Title: mal Molybdenum cofactor sulfurase, Drosophila melanogaster

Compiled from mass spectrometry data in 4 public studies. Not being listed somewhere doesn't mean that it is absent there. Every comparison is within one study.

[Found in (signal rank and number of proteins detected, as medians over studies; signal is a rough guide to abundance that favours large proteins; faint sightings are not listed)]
* preblastoderm embryo extract [rank 790 of 2500 (1 study)]
* S2R+ cells [rank 2000 of 4200 (1 study)]
* prepupa [rank 3200 of 6900 (1 study)]
* larva [rank 3400 of 5000 (1 study)]

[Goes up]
* RpS3 heterozygous mutant vs wild type — wing imaginal discs of third-instar larvae of Drosophila melanogaster — 1.7× (n=3)

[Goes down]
* additional heterozygous Xrp1 M2-73 mutation vs RpS3 heterozygous mutant alone — wing imaginal discs of third-instar larvae of Drosophila melanogaster — 1.5× (n=3)